Homo sapiens STK11 Serine/threonine-protein kinase STK11 [Q15831]

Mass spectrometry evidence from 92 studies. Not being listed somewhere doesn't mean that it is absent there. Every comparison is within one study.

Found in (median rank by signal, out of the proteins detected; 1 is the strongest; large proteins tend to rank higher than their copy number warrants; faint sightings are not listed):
• blood | rank 1400 of 3400 (1 study)
• sperm | rank 1900 of 4500 (4 studies, 1000 to 2400)
• prefrontal cortex | rank 3200 of 8500 (1 study)
• frontal cortex | rank 2600 of 5300 (2 studies, 2400 to 2900)
• cerebellum | rank 2500 of 3900 (1 study)
• parietal cortex | rank 2500 of 3700 (1 study)
• germinal vesicle oocytes | rank 3600 of 6000 (1 study)
• LM2 cells | rank 4000 of 7400 (1 study)
• MCF7 cells | rank 4000 of 7600 (2 studies, 3400 to 4700)
• temporal cortex | rank 3400 of 5300 (1 study)
• iPSC-derived cortical neurons | rank 3200 of 4600 (1 study)
• HEK293T cells | rank 4300 of 8100 (5 studies, 4000 to 7000)
• iPSC-derived endothelial cells | rank 4000 of 6700 (1 study)
• CA1 region of hippocampus | rank 3600 of 5300 (1 study)
• HMC3 cells | rank 4400 of 8200 (1 study)
• intestinal organoid monolayers (Homo sapiens with microbial community) | rank 4000 of 6300 (1 study)
• dermal microvascular endothelial cells | rank 4000 of 6500 (1 study)
• endothelial colony forming cells | rank 4600 of 8300 (1 study)
• HUVEC | rank 4400 of 7300 (2 studies, 3700 to 5100)
• PEO1 cells | rank 4100 of 6300 (1 study)
• U937 cells | rank 4400 of 7300 (1 study)
• induced pluripotent stem cells | rank 4500 of 7300 (2 studies, 4000 to 5000)
• cerebral organoids | rank 4600 of 7500 (3 studies, 4100 to 5200)
• MM.1S cells | rank 4800 of 8300 (1 study)
• intestinal organoid monolayers | rank 4200 of 6300 (1 study)
• choroid plexus organoids | rank 4200 of 6300 (1 study)
• urothelial cells (Homo sapiens with BK polyomavirus) | rank 4600 of 7500 (1 study)
• K562 cells | rank 4700 of 7700 (6 studies, 3900 to 5300)
• HEK293 cells | rank 5100 of 8900 (6 studies, 3200 to 6200)
• urothelial cells | rank 4700 of 7500 (1 study)
• NALM-6 cells | rank 5000 of 8100 (1 study)
• QBI-293 cells | rank 4700 of 7000 (1 study)
• renal proximal tubular epithelial cells (Homo sapiens with BK polyomavirus) | rank 5000 of 7500 (1 study)
• RKO cells | rank 4900 of 7300 (1 study)
• renal proximal tubular epithelial cells | rank 5000 of 7500 (1 study)
• THP-1 cells | rank 4900 of 7100 (1 study)
• foreskin fibroblasts | rank 5000 of 7200 (1 study)
• lentoid bodies | rank 5500 of 8700 (1 study)
• brain endothelial cells | rank 5500 of 8500 (1 study)
• aortic endothelial cells | rank 5500 of 8600 (1 study)
• SK-MEL-28 cells | rank 6200 of 11000 (1 study)
• PANC-1 cells | rank 5600 of 8600 (1 study)
• liver endothelial cells | rank 5500 of 8400 (1 study)
• HCT116 cells | rank 5500 of 8300 (5 studies, 3800 to 7100)
• MDA-MB-231 cells | rank 5900 of 9300 (2 studies, 5700 to 6000)
• blood outgrowth endothelial cells | rank 5600 of 8300 (1 study)
• HMy2.C1R cells | rank 5400 of 7700 (1 study)
• lung endothelial cells | rank 5600 of 8500 (1 study)
• SW620 cells | rank 5500 of 7900 (1 study)
• mobilized peripheral blood CD34+ cells | rank 5600 of 8300 (1 study)
• NCI-H929 cells | rank 5700 of 8500 (1 study)
• COR-L24 cells | rank 5800 of 8500 (1 study)
• OPM-2 cells | rank 5700 of 8100 (1 study)
• SW1463 cells | rank 5800 of 8600 (1 study)
• HT-1080 cells | rank 6000 of 8900 (1 study)
• cardiac endothelial cells | rank 5900 of 8400 (1 study)
• 1321N1 cells | rank 6700 of 11000 (1 study)
• iPSC-derived macrophages | rank 6200 of 9100 (1 study)
• LS180 cells | rank 6800 of 11000 (1 study)
• Huh7 cells | rank 6800 of 10000 (2 studies, 6700 to 6900)

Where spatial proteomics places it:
• cytosol | NCI-H2009 cells, HEK293 cells
• nucleus | NCI-H727 cells, iNeurons
• cytosol, including cytoskeleton | NCI-H322 cells, U251 cells

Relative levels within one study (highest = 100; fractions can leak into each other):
• fractions of MDA-MB-231 cells: small extracellular vesicles 100, large extracellular vesicles 46, motile vesicles 45, blebbisomes 29

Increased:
• 10-week cortical organoids differentiated from human induced pluripotent stem cells vs human induced pluripotent stem cells (UCLiOO017-A-1 line) | cortical organoids (IDMA medium) vs undifferentiated iPSCs | quantified only in IDMA organoid (n=3)
• human HEK293T cells | chronic heat stress 39 °C for 4 days vs 37 °C, Hsp90β knockout | 2.9× (n=3)
• total lysate of human IMR90 lung fibroblasts | replicative senescent vs proliferative | 2.1× (n=4)
• human Ff-I01 iPSCs differentiated into hepatocyte-like cells in 2D culture | day 13 of differentiation vs day 0 iPSCs | 1.5× (n=3)
• human MIA PaCa-2 pancreatic cancer cells | hydroxychloroquine vs water control | quantified only in HCQ (n=3)
• human ReNcell neural stem cells differentiated into neurons | day 18 vs day 0 of neuronal induction, 2D culture | 1.4× (n=2)
• human SK-N-BE2 neuroblastoma cells expressing Cas9 | MPP8 knockout vs non-targeting control | quantified only in MPP8 knockout (n=3)
• human U937 promonocytic cells | DON plus prostratin vs untreated | 1.4× (n=3)

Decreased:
• embryoid bodies differentiated from human hi12 iPSCs vs human hi12 induced pluripotent stem cells | embryoid bodies vs iPSCs | 1.6× (n=3)
• embryoid bodies differentiated from human HS980 embryonic stem cells vs human HS980 embryonic stem cells | embryoid body differentiation vs undifferentiated stem cells | 1.3× (n=3)
• patient-derived GNS166 glioma stem cells cultured as adherent neural stem cell cultures | 5 µM FRB44 vs untreated | 1.5× (n=4)
• proliferative early-passage human IMR90 lung fibroblasts | DMAG-17 (3 days) vs untreated | 1.9× (n=3)
• H9 human embryonic stem cells differentiating into induced neurons by NGN2 induction | day 1 vs day 0 of neuronal differentiation | 1.3× (n=2)
• H9 human embryonic stem cells differentiating into induced neurons by NGN2 induction | day 8 vs day 0 of neuronal differentiation | 1.4× (n=2)
• H9 human embryonic stem cells differentiating into induced neurons by NGN2 induction | day 10 vs day 0 of neuronal differentiation | 1.5× (n=2)
• H9 human embryonic stem cells differentiating into induced neurons by NGN2 induction | day 12 vs day 0 of neuronal differentiation | 1.4× (n=2)
• human induced pluripotent stem cells 201B7 vs human dermal fibroblasts HDF1388 in culture | iPSC 201B7 vs parental dermal fibroblasts | 3.3× (n=3)
• human KOLF2.1J iPSCs differentiated into neurons in culture | day 7 of neuronal differentiation vs undifferentiated iPSCs | 1.7× (n=5)
• human JMSU1 bladder cancer cells | erdafitinib-resistant vs parental | 1.7× (n=3)
• human LNCaP cells | compound T (48 h) vs DMSO | 1.5× (n=3)
• human MCF7 breast cancer cells | tamoxifen-resistant (TAMR) vs parental, both serum-starved and unstimulated | 2.1× (n=3)
• human SKOV3-IP1 ovarian cancer cells | 500 nM decitabine vs untreated | quantified only in control (n=3)

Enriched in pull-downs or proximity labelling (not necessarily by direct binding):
• PhastID proximity-labeling streptavidin pull-downs from human A549 cells | wild-type KRAS PhastID pull-down vs no-bait control | quantified only in KRAS WT bait (n=3)
• PhastID proximity-labeling streptavidin pull-downs from human A549 cells | KRAS G12C PhastID pull-down vs no-bait control | quantified only in KRAS G12C bait (n=3)
• anti-HA pull-downs from human cultured cells arrested in mitosis with nocodazole and treated with BI-2536 | PLK1-3HA pull-down vs control pull-down | quantified only in PLK1-3HA (n=6)
• XO44 probe pull-downs from human HEK293T cells | XO44 probe pull-down vs no-probe control | 2.9× (n=2)
• probe-labelled proteins enriched by NeutrAvidin pull-down from human Jurkat cells | probe XO44 (2 µM, 1 h) vs DMSO | 30× (n=3)
• probe-labelled proteins enriched by NeutrAvidin pull-down from human Jurkat cells | probe 5a (2 µM, 1 h) vs DMSO | 8× (n=3)
• probe-labelled proteins enriched by NeutrAvidin pull-down from human Jurkat cells | probe 5c (2 µM, 1 h) vs DMSO | 10× (n=3)
• probe-labelled proteins enriched by NeutrAvidin pull-down from human Jurkat cells | probe 5d (2 µM, 1 h) vs DMSO | 13× (n=3); this study has 2 more such comparisons
• streptavidin pull-downs from human MV4-11 cells | XO44 probe vs DMSO without probe | 5.9× (n=2)
• XO44 probe pull-downs from human MV4-11 cells | XO44 probe vs no-probe vehicle | quantified only in Probe only (n=2)
• BioID proximity-labelled proteins from human T-REx HEK293 cells | NS2A BioID vs negative control | 8.2× (n=3)

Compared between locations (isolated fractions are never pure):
• Homo sapiens CD4+ T cells | nucleus vs cytosol, resting cells | 4× lower (n=3)
• Homo sapiens CD4+ T cells | membrane/organelle fraction vs cytosol, resting cells | 2.3× lower (n=3)
• extracellular vesicles from human MDA-MB-231 breast cancer cells | MoVes vs small EVs | 2.1× lower (n=3)

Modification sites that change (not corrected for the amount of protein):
• S31 phosphorylation (Q15831): washed blood platelets from healthy adult volunteers | CRP-XL (10 µg/ml, 5 min) vs resting | 1.4× lower (n=5)
• S31 phosphorylation (Q15831): primary human monocyte-derived macrophages differentiated in vitro from blood CD14+ monocytes | M2a (M-CSF, then IL-4 and IL-13) vs M1 (GM-CSF, then LPS and IFN-γ) | 2.6× higher (n=4)
• Y36 phosphorylation (Q15831): human HaCaT cells | 10% serum (10 min) vs untreated | 6.3× higher (n=4)